Negative-mode phospholipid profile of benign human prostate tissue adjacent to prostate cancer

Tumour-free prostate tissue was collected next to the cancer during radical prostatectomy and checked by a pathologist. Lipids were extracted with a modified Bligh-Dyer method and separated by reversed-phase chromatography with negative-mode mass spectrometry. Negative mode suits acidic and ethanolamine phospholipids such as phosphatidylethanolamines, phosphatidylglycerols, phosphatidylinositols, phosphatidylserines and their lyso forms.

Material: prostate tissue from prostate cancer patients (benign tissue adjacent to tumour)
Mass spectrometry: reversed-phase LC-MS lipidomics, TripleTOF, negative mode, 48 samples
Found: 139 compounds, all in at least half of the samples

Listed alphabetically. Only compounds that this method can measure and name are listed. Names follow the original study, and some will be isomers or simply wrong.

LPE 16:0
LPE 16:1
LPE 17:0
LPE 18:0
LPE 18:1
LPE 18:2
LPE 19:0
LPE 20:0
LPE 20:1
LPE 20:2
LPE 20:3
LPE 20:4
LPE 20:5
LPE 22:4
LPE 22:5
LPE 22:6
PA 33:0
PA 35:2
PA 35:3
PA 37:4
PA 38:4
PA 39:4
PC 31:0
PC 32:2
PC 33:0
PC 33:2
PC 35:1
PC 35:3
PC 36:0
PC 36:2
PC 37:3
PC 37:5
PC 37:6
PC 38:1
PC 38:4
PC 38:6
PC 38:7
PC 39:6
PC 40:2
PC 40:8
PC 41:6
PC 42:10
PC 42:5
PC 42:6
PC 42:8
PC 44:5
PE 33:1
PE 33:2
PE 34:3
PE 35:3
PE 35:4
PE 36:3
PE 36:4
PE 36:5
PE 36:6
PE 37:2
PE 37:4
PE 37:5
PE 37:6
PE 38:2
PE 38:3
PE 38:4
PE 38:5
PE 38:6
PE 38:7
PE 39:3
PE 39:4
PE 39:6
PE 39:7
PE 40:3
PE 40:5
PE 40:6
PE 40:7
PE 40:8
PE 40:9
PE 41:4
PE 41:5
PE 41:6
PE 42:3
PE 42:4
PE 42:6
PE 42:7
PE 42:8
PE 42:9
PE 44:4
PE 44:5
PE P-36:4
PE P-36:5
PE P-38:5
PE P-38:6
PE P-40:5
PE P-42:4
PE P-42:5
PE P-42:6
PG 34:1
PG 34:2
PG 36:1
PG 36:2
PG 36:3
PG 36:4
PG 38:2
PG 38:3
PG 38:4
PG 38:5
PG 38:6
PG 40:4
PG 40:5
PG 40:6
PG 40:7
PG 40:8
PG 42:10
PG 42:6
PG 42:7
PG 42:8
PG 42:9
PG 44:10
PG 44:11
PG 44:12
PG 44:8
PG 44:9
PI 36:2
PI 36:4
PI 38:3
PI 38:4
PI 39:4
PI 40:4
PS 36:4
PS 37:4
PS 38:3
PS 38:4
PS 38:5
PS 38:6
PS 39:4
PS 40:4
PS 40:5
PS 40:6
PS 40:7
PS 40:8
PS 41:6

Phosphatidylethanolamines, including ethanolamine plasmalogens, make up the largest group of species, followed by phosphatidylglycerols and phosphatidylcholines, then lysophosphatidylethanolamines and phosphatidylserines. Many of these carry polyunsaturated chains such as arachidonate and docosahexaenoate sums. Species are annotated by total carbons and double bonds only.